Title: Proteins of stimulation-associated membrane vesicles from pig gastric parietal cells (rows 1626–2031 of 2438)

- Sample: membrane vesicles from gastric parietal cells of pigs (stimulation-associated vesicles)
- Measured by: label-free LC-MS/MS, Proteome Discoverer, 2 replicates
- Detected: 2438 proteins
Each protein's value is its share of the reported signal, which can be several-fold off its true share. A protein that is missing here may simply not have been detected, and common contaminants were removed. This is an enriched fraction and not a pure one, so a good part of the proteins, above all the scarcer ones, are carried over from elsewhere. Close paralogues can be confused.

1626. SH3GL1 Endophilin-A2 — 13 ppm
1627. STX19 Syntaxin-19 — 13 ppm
1628. C14H1orf198 Chromosome 14 C1orf198 homolog — 13 ppm
1629. ABCB7 Iron-sulfur clusters transporter ABCB7, mitochondrial — 13 ppm
1630. SGPL1 Sphingosine-1-phosphate lyase 1 — 13 ppm
1631. SLC2A1 Solute carrier family 2, facilitated glucose transporter member 1 — 13 ppm
1632. HNRNPAB Heterogeneous nuclear ribonucleoprotein A/B — 13 ppm
1633. PRKACB cAMP-dependent protein kinase catalytic subunit beta — 13 ppm
1634. PGAM5 Serine/threonine-protein phosphatase PGAM5, mitochondrial — 13 ppm
1635. SLC17A5 Sialin — 13 ppm
1636. CAV2 Caveolin-2 — 13 ppm
1637. WDR48 WD repeat-containing protein 48 — 13 ppm
1638. LMF2 Lipase maturation factor — 13 ppm
1639. LOC100155138 Tubulin alpha chain — 13 ppm
1640. SNRPN Small nuclear ribonucleoprotein-associated protein — 13 ppm
1641. PICALM Phosphatidylinositol-binding clathrin assembly protein — 13 ppm
1642. TRIM25 E3 ubiquitin/ISG15 ligase TRIM25 — 13 ppm
1643. NAPRT1 Nicotinate phosphoribosyltransferase — 13 ppm
1644. GOLPH3 Golgi phosphoprotein 3 — 13 ppm
1645. PSMC2 26S proteasome regulatory subunit 7 — 13 ppm
1646. SMIM22 Small integral membrane protein 22 — 13 ppm
1647. SLC39A11 Zinc transporter ZIP11 — 13 ppm
1648. FAM20A FAM20A golgi associated secretory pathway pseudokinase — 13 ppm
1649. ALOX5AP Arachidonate 5-lipoxygenase-activating protein — 12 ppm
1650. ARFGAP3 ADP-ribosylation factor GTPase-activating protein 3 — 12 ppm
1651. GGCT Gamma-glutamylcyclotransferase — 12 ppm
1652. GOSR2 Golgi SNAP receptor complex member 2 — 12 ppm
1653. COPZ1 Coatomer subunit zeta — 12 ppm
1654. SYT5 Synaptotagmin-5 — 12 ppm
1655. ACY1 N-acyl-aliphatic-L-amino acid amidohydrolase — 12 ppm
1656. QARS1 Glutamine--tRNA ligase — 12 ppm
1657. SFXN2 Sidoreflexin — 12 ppm
1658. ITM2C Integral membrane protein 2 — 12 ppm
1659. EMC1 ER membrane protein complex subunit 1 — 12 ppm
1660. TMEM168 Transmembrane protein 168 — 12 ppm
1661. CTH Cystathionine gamma-lyase — 12 ppm
1662. PI4K2A Phosphatidylinositol 4-kinase type 2 — 12 ppm
1663. EPB41L5 Band 4.1-like protein 5 — 12 ppm
1664. SLC10A7 Sodium/bile acid cotransporter — 12 ppm
1665. LNPK Endoplasmic reticulum junction formation protein lunapark — 12 ppm
1666. TMEM205 Transmembrane protein 205 — 12 ppm
1667. APEH Acylamino-acid-releasing enzyme — 12 ppm
1668. SORBS2 Sorbin and SH3 domain containing 2 — 12 ppm
1669. TMX3 Protein disulfide-isomerase TMX3 — 12 ppm
1670. PDXDC1 Pyridoxal-dependent decarboxylase domain-containing protein 1 — 12 ppm
1671. VTI1A Vesicle transport through interaction with t-SNAREs homolog 1A — 12 ppm
1672. KDELR3 ER lumen protein-retaining receptor — 12 ppm
1673. NDUFS3 NADH dehydrogenase [ubiquinone] iron-sulfur protein 3, mitochondrial — 12 ppm
1674. GLRX3 Glutaredoxin 3 — 12 ppm
1675. CD48 CD48 antigen isoform X1 — 12 ppm
1676. MRC2 C-type mannose receptor 2 — 12 ppm
1677. PABPC1 Polyadenylate-binding protein — 12 ppm
1678. HOMER1 Homer protein homolog 1 — 12 ppm
1679. CFB Complement factor B — 12 ppm
1680. CNN1 Calponin — 12 ppm
1681. CDA Cytidine deaminase — 12 ppm
1682. WASL Actin nucleation-promoting factor WASL — 12 ppm
1683. ACBD3 Golgi resident protein GCP60 — 12 ppm
1684. CLU Clusterin — 12 ppm
1685. TOR1AIP1 Torsin-1A-interacting protein 1 — 12 ppm
1686. ASAH1 ceramidase — 12 ppm
1687. MYRIP Myosin VIIA and Rab interacting protein — 12 ppm
1688. PIGR Polymeric immunoglobulin receptor — 12 ppm
1689. B4GALT4 Beta-1,4-galactosyltransferase — 12 ppm
1690. NEGR1 Neuronal growth regulator 1 — 12 ppm
1691. PSMD3 26S proteasome non-ATPase regulatory subunit 3 — 12 ppm
1692. PDHB Pyruvate dehydrogenase E1 component subunit beta — 11 ppm
1693. STUB1 E3 ubiquitin-protein ligase CHIP — 11 ppm
1694. SPTLC2 serine C-palmitoyltransferase — 11 ppm
1695. ATP6AP1 ATPase H+ transporting accessory protein 1 — 11 ppm
1696. GBA1 Glucosylceramidase — 11 ppm
1697. XPNPEP1 Xaa-Pro aminopeptidase 1 — 11 ppm
1698. CHRM3 Muscarinic acetylcholine receptor — 11 ppm
1699. FMNL2 Formin like 2 — 11 ppm
1700. MYLK Myosin light chain kinase, smooth muscle — 11 ppm
1701. UGGT1 UDP-glucose ceramide glucosyltransferase-like 1 — 11 ppm
1702. PDHA1 Pyruvate dehydrogenase E1 component subunit alpha, somatic form, mitochondrial — 11 ppm
1703. CRELD1 protein disulfide-isomerase — 11 ppm
1704. STX8 Syntaxin-8 — 11 ppm
1705. MYRF Myelin regulatory factor — 11 ppm
1706. PZP Pregnancy zone protein — 11 ppm
1707. B4GALT3 Beta-1,4-galactosyltransferase — 11 ppm
1708. GPRC5B G protein-coupled receptor class C group 5 member B — 11 ppm
1709. RAB20 Ras-related protein Rab-20 — 11 ppm
1710. APEX1 DNA repair nuclease/redox regulator APEX1 — 11 ppm
1711. AP3M1 AP-3 complex subunit mu-1 — 11 ppm
1712. PSMD4 26S proteasome non-ATPase regulatory subunit 4 — 11 ppm
1713. A0A8W4FR24 Small ribosomal subunit protein eS24 — 11 ppm
1714. LSS Terpene cyclase/mutase family member — 11 ppm
1715. SNX12 Sorting nexin 12 — 11 ppm
1716. ACE Angiotensin-converting enzyme — 11 ppm
1717. TSPAN31 Tetraspanin-31 — 11 ppm
1718. A0A8W4FJH4 40S ribosomal protein S15a — 11 ppm
1719. APOA4 Apolipoprotein A-IV — 11 ppm
1720. P15981 SLA class II histocompatibility antigen, DQ haplotype D alpha chain — 11 ppm
1721. NDUFA5 NADH dehydrogenase [ubiquinone] 1 alpha subcomplex subunit 5 — 11 ppm
1722. PSMC3 26S proteasome regulatory subunit 6A — 11 ppm
1723. STAT3 Signal transducer and activator of transcription — 11 ppm
1724. TPCN2 Two pore channel protein 2 — 11 ppm
1725. RANBP1 Ran-specific GTPase-activating protein — 11 ppm
1726. RAP1GAP2 RAP1 GTPase activating protein 2 — 11 ppm
1727. EIF2S2 Eukaryotic translation initiation factor 2 subunit 2 — 11 ppm
1728. HNRNPC Heterogeneous nuclear ribonucleoproteins C1/C2 isoform X1 — 11 ppm
1729. TOM1 Target of myb1 membrane trafficking protein — 11 ppm
1730. SLC25A22 Mitochondrial glutamate carrier 1 — 11 ppm
1731. CAPN2 Calpain-2 catalytic subunit — 11 ppm
1732. ZDHHC7 Palmitoyltransferase — 11 ppm
1733. CDC42EP1 CDC42 effector protein 1 — 11 ppm
1734. SLC43A2 Large neutral amino acids transporter small subunit 4 — 11 ppm
1735. AUP1 Lipid droplet-regulating VLDL assembly factor AUP1 — 11 ppm
1736. NSDHL Sterol-4-alpha-carboxylate 3-dehydrogenase, decarboxylating — 11 ppm
1737. ZMPSTE24 CAAX prenyl protease — 11 ppm
1738. DNPEP Aspartyl aminopeptidase — 10 ppm
1739. FKBP3 peptidylprolyl isomerase — 10 ppm
1740. MAT2A S-adenosylmethionine synthase — 10 ppm
1741. TMEM230 Transmembrane protein 230 — 10 ppm
1742. PREP Prolyl endopeptidase — 10 ppm
1743. FH Fumarate hydratase, mitochondrial — 10 ppm
1744. ELOVL1 Elongation of very long chain fatty acids protein 1 — 10 ppm
1745. ILF2 Interleukin enhancer-binding factor 2 — 10 ppm
1746. DHDH Apoptosis regulator BAX — 10 ppm
1747. SLC30A1 Solute carrier family 30 member 1 — 10 ppm
1748. ABHD6 Monoacylglycerol lipase ABHD6 — 10 ppm
1749. TRAPPC3 Trafficking protein particle complex subunit — 10 ppm
1750. NCAM1 Neural cell adhesion molecule 1 — 10 ppm
1751. RPS27L 40S ribosomal protein S27 — 10 ppm
1752. LRIG1 Leucine rich repeats and immunoglobulin like domains 1 — 10 ppm
1753. EML4 Echinoderm microtubule-associated protein-like 4 — 10 ppm
1754. DNAJB1 DnaJ heat shock protein family (Hsp40) member B1 — 10 ppm
1755. RXYLT1 Ribitol xylosyltransferase 1 — 10 ppm
1756. CD5L CD5 molecule like — 10 ppm
1757. PCDH1 Protocadherin 1 — 10 ppm
1758. CCDC127 Coiled-coil domain-containing protein 127 — 10 ppm
1759. FUNDC2 FUN14 domain-containing protein 2 — 10 ppm
1760. FIBP Acidic fibroblast growth factor intracellular-binding protein isoform b — 10 ppm
1761. TMEM115 Transmembrane protein 115 — 10 ppm
1762. A0A8W4FNF1 Tankyrase 1-binding protein C-terminal domain-containing protein — 10 ppm
1763. GYG1 glycogenin glucosyltransferase — 10 ppm
1764. COX7B Cytochrome c oxidase subunit 7B, mitochondrial — 10 ppm
1765. STX11 Syntaxin-11 — 9.8 ppm
1766. PSMB2 Proteasome subunit beta — 9.8 ppm
1767. RELL1 RELT like 1 — 9.7 ppm
1768. HINT3 Adenosine 5'-monophosphoramidase HINT3 — 9.7 ppm
1769. CIST1 Colon, intestine and stomach enriched 1 — 9.7 ppm
1770. SNX1 Sorting nexin-1 — 9.6 ppm
1771. NHSL3 NHS like 3 — 9.6 ppm
1772. FTH1 Ferritin — 9.6 ppm
1773. UBE2NL Ubiquitin conjugating enzyme E2 N — 9.6 ppm
1774. SEC23IP SEC23-interacting protein — 9.6 ppm
1775. DDRGK1 DDRGK domain-containing protein 1 — 9.6 ppm
1776. TMEM106B Transmembrane protein 106B — 9.6 ppm
1777. OTUB1 Ubiquitin thioesterase — 9.5 ppm
1778. OCIAD1 OCIA domain-containing protein 1 — 9.5 ppm
1779. EIF3J Eukaryotic translation initiation factor 3 subunit J — 9.5 ppm
1780. FAF2 FAS-associated factor 2 — 9.5 ppm
1781. OSTM1 Osteoclastosis associated transmembrane protein 1 — 9.5 ppm
1782. RAB17 Ras-related protein Rab-17 — 9.5 ppm
1783. EIF6 Eukaryotic translation initiation factor 6 — 9.4 ppm
1784. TAPBP Tapasin — 9.4 ppm
1785. CISD3 CDGSH iron sulfur domain 3 — 9.4 ppm
1786. GNAZ Guanine nucleotide-binding protein G(z) subunit alpha — 9.4 ppm
1787. MPP1 55 kDa erythrocyte membrane protein — 9.4 ppm
1788. TMEM98 Transmembrane protein 98 — 9.3 ppm
1789. XPO5 Exportin-5 — 9.3 ppm
1790. ALAD Delta-aminolevulinic acid dehydratase — 9.2 ppm
1791. NRAS GTPase NRas — 9.2 ppm
1792. A0A287BKF7 H3 clustered histone 1 — 9.1 ppm
1793. DIAPH1 Protein diaphanous homolog 1 — 9.1 ppm
1794. PSMD6 26S proteasome non-ATPase regulatory subunit 6 — 9.1 ppm
1795. ME2 Malic enzyme — 9.1 ppm
1796. EMC7 Endoplasmic reticulum membrane protein complex subunit 7 — 9 ppm
1797. KCNJ15 Potassium inwardly rectifying channel subfamily J member 15 — 9 ppm
1798. EPN3 Epsin-3 — 9 ppm
1799. CD200 CD200 molecule — 9 ppm
1800. ARL15 ADP-ribosylation factor-like protein 15 — 9 ppm
1801. EIF4B Eukaryotic translation initiation factor 4B — 9 ppm
1802. TOR1AIP2 Torsin 1A interacting protein 2 — 9 ppm
1803. SPINT1 Kunitz-type protease inhibitor 1 — 8.9 ppm
1804. USP14 Ubiquitin carboxyl-terminal hydrolase — 8.9 ppm
1805. ARHGEF16 Rho guanine nucleotide exchange factor 16 — 8.9 ppm
1806. DNAJC3 DnaJ homolog subfamily C member 3 — 8.9 ppm
1807. TGFA Transforming growth factor alpha — 8.9 ppm
1808. LAMTOR2 Ragulator complex protein LAMTOR2 — 8.8 ppm
1809. HMGB2 High mobility group protein B2 — 8.8 ppm
1810. DBNL Drebrin-like protein — 8.8 ppm
1811. ERO1B Endoplasmic reticulum oxidoreductase 1 beta — 8.7 ppm
1812. CD68 Macrosialin — 8.7 ppm
1813. TOMM20 Mitochondrial import receptor subunit TOM20 homolog — 8.7 ppm
1814. SLC26A6 Solute carrier family 26 member 6 — 8.7 ppm
1815. TMEM161B Transmembrane protein 161B — 8.7 ppm
1816. SDC1 Syndecan — 8.7 ppm
1817. PSMD5 26S proteasome non-ATPase regulatory subunit 5 — 8.6 ppm
1818. FERMT2 FERM domain containing kindlin 2 — 8.6 ppm
1819. APOC3 Apolipoprotein C-III — 8.6 ppm
1820. CRK Adapter molecule crk — 8.6 ppm
1821. LCP1 Lymphocyte cytosolic protein 1 — 8.6 ppm
1822. ELOC Elongin-C — 8.5 ppm
1823. UBXN4 UBX domain-containing protein 4 — 8.5 ppm
1824. GMFB Glia maturation factor — 8.5 ppm
1825. TUSC3 Tumor suppressor candidate 3 — 8.4 ppm
1826. RAP1GDS1 Rap1 GTPase-GDP dissociation stimulator 1 — 8.4 ppm
1827. SLC7A8 Large neutral amino acids transporter small subunit 2 — 8.4 ppm
1828. ATP6V1H V-type proton ATPase subunit H — 8.4 ppm
1829. WBP2 WW domain binding protein 2 — 8.3 ppm
1830. DERA Deoxyribose-phosphate aldolase — 8.3 ppm
1831. CNPY2 Canopy FGF signaling regulator 2 — 8.3 ppm
1832. GPX1 Glutathione peroxidase 1 — 8.3 ppm
1833. C4BPA Complement component 4 binding protein, alpha — 8.3 ppm
1834. EIF4H Eukaryotic translation initiation factor 4H — 8.3 ppm
1835. PTP4A2 Protein tyrosine phosphatase 4A2 — 8.2 ppm
1836. SLC18A1 Solute carrier family 18 member A1 — 8.2 ppm
1837. SERPINB1 Serpin family B member 1 — 8.2 ppm
1838. MTPN Myotrophin — 8.1 ppm
1839. MANEA Glycoprotein endo-alpha-1,2-mannosidase — 8.1 ppm
1840. PLEK2 Pleckstrin-2 — 8.1 ppm
1841. VCAM1 Vascular cell adhesion molecule 1 — 8 ppm
1842. CLPTM1 CLPTM1 regulator of GABA type A receptor forward trafficking — 8 ppm
1843. LBR Delta(14)-sterol reductase LBR — 8 ppm
1844. TP53I11 Tumor protein p53-inducible protein 11 — 8 ppm
1845. HYCC2 Hyccin PI4KA lipid kinase complex subunit 2 — 8 ppm
1846. TMEM50B Transmembrane protein 50B — 8 ppm
1847. KIAA0319L KIAA0319 like — 7.9 ppm
1848. LANCL1 Glutathione S-transferase LANCL1 — 7.9 ppm
1849. SPPL2B Signal peptide peptidase-like 2B — 7.9 ppm
1850. ATP13A1 Endoplasmic reticulum transmembrane helix translocase — 7.9 ppm
1851. GHITM Growth hormone-inducible transmembrane protein — 7.9 ppm
1852. UCHL3 Ubiquitin carboxyl-terminal hydrolase — 7.9 ppm
1853. SDC4 Syndecan — 7.8 ppm
1854. NDUFS4 NADH dehydrogenase [ubiquinone] iron-sulfur protein 4, mitochondrial — 7.8 ppm
1855. PARVA Parvin alpha — 7.8 ppm
1856. TTLL12 Tubulin tyrosine ligase like 12 — 7.8 ppm
1857. RHBDF2 Inactive rhomboid protein — 7.8 ppm
1858. EIF3I Eukaryotic translation initiation factor 3 subunit I — 7.8 ppm
1859. MON2 Protein MON2 homolog — 7.7 ppm
1860. SGMS2 Phosphatidylcholine:ceramide cholinephosphotransferase 2 isoform X1 — 7.7 ppm
1861. STX10 Syntaxin 10 — 7.7 ppm
1862. SMPD2 Sphingomyelin phosphodiesterase 2 — 7.7 ppm
1863. ALG5 Dolichyl-phosphate beta-glucosyltransferase — 7.6 ppm
1864. DYNC1I2 Cytoplasmic dynein 1 intermediate chain 2 — 7.6 ppm
1865. CYBB NADPH oxidase 2 — 7.6 ppm
1866. FOLH1 Glutamate carboxypeptidase 2 — 7.6 ppm
1867. ST3GAL1 CMP-N-acetylneuraminate-beta-galactosamide-alpha-2,3-sialyltransferase 1 — 7.5 ppm
1868. A0A8W4FHY5 Ig-like domain-containing protein — 7.5 ppm
1869. FLVCR1 Choline/ethanolamine transporter FLVCR1 — 7.5 ppm
1870. AFDN Afadin — 7.5 ppm
1871. OSBPL3 Oxysterol-binding protein — 7.5 ppm
1872. BGN Biglycan — 7.5 ppm
1873. STX16 Syntaxin-16 — 7.5 ppm
1874. ITGAL Integrin subunit alpha L — 7.5 ppm
1875. ASPH Aspartyl/asparaginyl beta-hydroxylase — 7.5 ppm
1876. OXSR1 Serine/threonine-protein kinase OSR1 — 7.5 ppm
1877. MAN2A2 Alpha-mannosidase — 7.5 ppm
1878. KIAA1217 KIAA1217 — 7.5 ppm
1879. SH3BGRL SH3 domain-binding glutamic acid-rich-like protein — 7.4 ppm
1880. BLMH Bleomycin hydrolase — 7.4 ppm
1881. TMEM222 Transmembrane protein 222 — 7.4 ppm
1882. PODN Sterol carrier protein 2 — 7.4 ppm
1883. AGK Acylglycerol kinase, mitochondrial — 7.4 ppm
1884. HNRNPA3 Heterogeneous nuclear ribonucleoprotein A3 — 7.4 ppm
1885. HSDL1 Inactive hydroxysteroid dehydrogenase-like protein 1 — 7.4 ppm
1886. FAHD2A Fumarylacetoacetase-like C-terminal domain-containing protein — 7.4 ppm
1887. RNASEK Ribonuclease K — 7.4 ppm
1888. SERPINF1 Serpin family F member 1 — 7.4 ppm
1889. OLA1 Obg-like ATPase 1 — 7.3 ppm
1890. SLA-1 MHC class I antigen — 7.3 ppm
1891. SGTA Small glutamine-rich tetratricopeptide repeat-containing protein alpha — 7.3 ppm
1892. STIM1 Stromal interaction molecule 1 — 7.3 ppm
1893. RAD23B UV excision repair protein RAD23 — 7.3 ppm
1894. SNU13 NHP2-like protein 1 — 7.2 ppm
1895. TRAPPC10 Trafficking protein particle complex subunit 10 — 7.2 ppm
1896. RDH13 NADP-retinol dehydrogenase — 7.2 ppm
1897. ZYX Zyxin — 7.2 ppm
1898. ATP6V1E1 ATPase H+ transporting V1 subunit E1 — 7.2 ppm
1899. FSCN1 Fascin — 7.1 ppm
1900. GAPDHS Glyceraldehyde-3-phosphate dehydrogenase — 7.1 ppm
1901. DLAT Acetyltransferase component of pyruvate dehydrogenase complex — 7.1 ppm
1902. MAP2K2 Dual specificity mitogen-activated protein kinase kinase 2 — 7.1 ppm
1903. LRRC8E Volume-regulated anion channel subunit LRRC8E — 7 ppm
1904. PRNP Major prion protein — 7 ppm
1905. TAPT1 Transmembrane anterior posterior transformation 1 — 7 ppm
1906. MTAP S-methyl-5'-thioadenosine phosphorylase — 7 ppm
1907. LOC100738684 Malignant T-cell-amplified sequence — 7 ppm
1908. RHOD Ras homolog family member D — 7 ppm
1909. UBE2M NEDD8-conjugating enzyme UBC12 — 7 ppm
1910. PSMB7 Proteasome subunit beta type-7 — 7 ppm
1911. MIEN1 Migration and invasion enhancer 1 — 7 ppm
1912. FAM120A Constitutive coactivator of PPAR-gamma-like protein 1 isoform b — 6.9 ppm
1913. A0A287AMU3 Myosin-10 — 6.9 ppm
1914. ANO9 Anoctamin — 6.9 ppm
1915. MFSD1 Lysosomal dipeptide transporter MFSD1 — 6.9 ppm
1916. SPPL2A Signal peptide peptidase-like 2A — 6.9 ppm
1917. CHMP3 Charged multivesicular body protein 3 — 6.9 ppm
1918. RPH3AL Rabphilin 3A like (without C2 domains) — 6.9 ppm
1919. HSPB6 Heat shock protein beta-6 — 6.9 ppm
1920. MYCBP MYC binding protein — 6.9 ppm
1921. GLUD1 Glutamate dehydrogenase 1, mitochondrial — 6.9 ppm
1922. WWP2 E3 ubiquitin-protein ligase — 6.8 ppm
1923. UST Uronyl 2-sulfotransferase — 6.8 ppm
1924. ENDOD1 Endonuclease domain containing 1 — 6.8 ppm
1925. IPO5 Importin 5 — 6.8 ppm
1926. APP Amyloid-beta precursor protein — 6.8 ppm
1927. RUFY1 RUN and FYVE domain-containing protein 1 — 6.8 ppm
1928. FAM177A1 Family with sequence similarity 177 member A1 — 6.8 ppm
1929. MAN1C1 alpha-1,2-Mannosidase — 6.8 ppm
1930. MFSD8 Major facilitator superfamily domain containing 8 — 6.7 ppm
1931. A0ABB5UQ16 Ig-like domain-containing protein — 6.7 ppm
1932. ACP1 Low molecular weight phosphotyrosine protein phosphatase — 6.7 ppm
1933. XPNPEP2 Xaa-Pro aminopeptidase 2 — 6.7 ppm
1934. TRAPPC5 Trafficking protein particle complex subunit 5 — 6.7 ppm
1935. WDR20 WD repeat domain 20 — 6.7 ppm
1936. BCL2L15 Bcl-2-like protein 15 — 6.7 ppm
1937. NAXE NAD(P)H-hydrate epimerase — 6.6 ppm
1938. DIP2B Disco interacting B — 6.6 ppm
1939. OPLAH 5-oxoprolinase, ATP-hydrolysing — 6.6 ppm
1940. VSIG10 V-set and immunoglobulin domain containing 10 — 6.6 ppm
1941. OGDH 2-oxoglutarate dehydrogenase complex component E1 — 6.6 ppm
1942. OXCT1 Succinyl-CoA:3-ketoacid coenzyme A transferase 1, mitochondrial — 6.6 ppm
1943. ARFGEF1 ADP ribosylation factor guanine nucleotide exchange factor 1 — 6.6 ppm
1944. EIF4G1 Eukaryotic translation initiation factor 4 gamma 1 — 6.6 ppm
1945. LOC100519675 Large ribosomal subunit protein eL33 — 6.6 ppm
1946. C1QC Complement C1q C chain — 6.6 ppm
1947. ZNRF2 E3 ubiquitin-protein ligase ZNRF2 — 6.6 ppm
1948. SLC35D2 Solute carrier family 35 member D2 — 6.6 ppm
1949. ASS1 Argininosuccinate synthase — 6.5 ppm
1950. SIRT2 NAD-dependent protein deacetylase sirtuin-2 — 6.5 ppm
1951. CTNND2 Catenin delta 2 — 6.5 ppm
1952. ALYREF Aly/REF export factor — 6.5 ppm
1953. PSMD14 26S proteasome non-ATPase regulatory subunit 14 — 6.5 ppm
1954. NDST1 Bifunctional heparan sulfate N-deacetylase/N-sulfotransferase 1 — 6.4 ppm
1955. UBE2V2 Ubiquitin conjugating enzyme E2 V2 — 6.4 ppm
1956. NDUFS8 NADH dehydrogenase [ubiquinone] iron-sulfur protein 8, mitochondrial — 6.4 ppm
1957. SLC43A1 Solute carrier family 43 member 1 — 6.4 ppm
1958. UNC5CL UNC5C-like protein — 6.4 ppm
1959. LRRC8B Leucine rich repeat containing 8 VRAC subunit B — 6.4 ppm
1960. PSMC6 26S proteasome regulatory subunit 10B — 6.4 ppm
1961. AP3D1 AP-3 complex subunit delta-1 — 6.4 ppm
1962. HAGH Hydroxyacylglutathione hydrolase, mitochondrial — 6.4 ppm
1963. NADSYN1 Glutamine-dependent NAD(+) synthetase — 6.3 ppm
1964. MIA2 Melanoma inhibitory activity protein 2 — 6.3 ppm
1965. PRKAB1 5'-AMP-activated protein kinase subunit beta-1 — 6.3 ppm
1966. LSAMP Limbic system associated membrane protein — 6.3 ppm
1967. I3L7W9 Transmembrane protein 119 — 6.2 ppm
1968. C4H1orf226 Carboxyl-terminal PDZ ligand of neuronal nitric oxide synthase protein — 6.2 ppm
1969. FZD1 Frizzled-1 — 6.2 ppm
1970. CNNM4 Metal transporter — 6.2 ppm
1971. ACBD5 Acyl-CoA-binding domain-containing protein 5 — 6.1 ppm
1972. C8H4orf19 Chromosome 8 C4orf19 homolog — 6.1 ppm
1973. EIF3D Eukaryotic translation initiation factor 3 subunit D — 6.1 ppm
1974. CAD Multifunctional protein CAD — 6.1 ppm
1975. EIF3K Eukaryotic translation initiation factor 3 subunit K — 6.1 ppm
1976. GSPT1 Eukaryotic peptide chain release factor GTP-binding subunit ERF3A isoform 1 — 6.1 ppm
1977. FCGR2B Fc fragment of IgG, low affinity IIb, receptor (CD32) — 6 ppm
1978. DHX15 ATP-dependent RNA helicase DHX15 — 6 ppm
1979. KARS1 Lysine--tRNA ligase — 6 ppm
1980. SET SET nuclear proto-onco — 6 ppm
1981. HGS Hepatocyte growth factor-regulated tyrosine kinase substrate — 6 ppm
1982. ST3GAL2 CMP-N-acetylneuraminate-beta-galactosamide-alpha-2,3-sialyltransferase 2 — 6 ppm
1983. AKR7A2 Aflatoxin B1 aldehyde reductase member 4 — 6 ppm
1984. DAZAP1 DAZ-associated protein 1 — 6 ppm
1985. RAB23 Ras-related protein Rab-23 — 6 ppm
1986. CDK5 Cyclin-dependent kinase 5 — 6 ppm
1987. PRMT1 type I protein arginine methyltransferase — 5.9 ppm
1988. ANKFY1 Rabankyrin-5 — 5.9 ppm
1989. VIM Vimentin — 5.9 ppm
1990. BCAT2 Branched-chain-amino-acid aminotransferase, mitochondrial — 5.9 ppm
1991. A0A075B7I5 Ig-like domain-containing protein — 5.9 ppm
1992. GAMT Guanidinoacetate N-methyltransferase — 5.9 ppm
1993. FCSK L-fucose kinase — 5.8 ppm
1994. COPE Coatomer subunit epsilon — 5.8 ppm
1995. NSFL1C NSFL1 cofactor p47 — 5.8 ppm
1996. ACADSB Short/branched chain specific acyl-CoA dehydrogenase, mitochondrial — 5.8 ppm
1997. IL18BP Interleukin 18 binding protein — 5.8 ppm
1998. RAB37 small monomeric GTPase — 5.8 ppm
1999. KLC4 Kinesin light chain — 5.8 ppm
2000. PLEKHA7 Pleckstrin homology domain-containing family A member 7 — 5.7 ppm
2001. MYDGF Myeloid derived growth factor — 5.7 ppm
2002. GNG14 Guanine nucleotide-binding protein subunit gamma — 5.7 ppm
2003. EBAG9 Receptor-binding cancer antigen expressed on SiSo cells — 5.7 ppm
2004. SEPTIN6 Septin — 5.7 ppm
2005. OXR1 Oxidation resistance protein 1 — 5.7 ppm
2006. ACADM Medium-chain specific acyl-CoA dehydrogenase, mitochondrial — 5.6 ppm
2007. LPCAT3 Lysophospholipid acyltransferase 5 — 5.6 ppm
2008. RNPS1 Enoyl-CoA delta isomerase 1, mitochondrial — 5.6 ppm
2009. GAP43 Neuromodulin — 5.6 ppm
2010. TRIM3 Tripartite motif containing 3 — 5.6 ppm
2011. MBLAC2 Acyl-coenzyme A thioesterase MBLAC2 — 5.6 ppm
2012. TUBB2A Tubulin beta chain — 5.5 ppm
2013. PXDC1 PX domain containing 1 — 5.5 ppm
2014. KRTCAP3 Keratinocyte-associated protein 3 — 5.5 ppm
2015. ITPR1 Inositol 1,4,5-trisphosphate receptor — 5.5 ppm
2016. PLD1 Phospholipase — 5.5 ppm
2017. PDCD5 Programmed cell death protein 5 — 5.5 ppm
2018. RALGAPA2 Ral GTPase activating protein catalytic subunit alpha 2 — 5.5 ppm
2019. INHCA Inhibitor of carbonic anhydrase — 5.5 ppm
2020. GALNT11 Polypeptide N-acetylgalactosaminyltransferase — 5.5 ppm
2021. GIMAP4 GTPase, IMAP family member 4 — 5.5 ppm
2022. LNX2 Ligand of Numb protein X 2 — 5.5 ppm
2023. BET1 BET1 homolog — 5.5 ppm
2024. MTX3 Metaxin — 5.5 ppm
2025. TIMM9 Mitochondrial import inner membrane translocase subunit — 5.5 ppm
2026. PRKCSH Glucosidase 2 subunit beta — 5.4 ppm
2027. LXN Latexin — 5.4 ppm
2028. DHRS4 Dehydrogenase/reductase (SDR family) member 4 — 5.4 ppm
2029. DSC2 Desmocollin 2 — 5.4 ppm
2030. PVR PVR cell adhesion molecule — 5.3 ppm
2031. CUTA Protein CutA — 5.3 ppm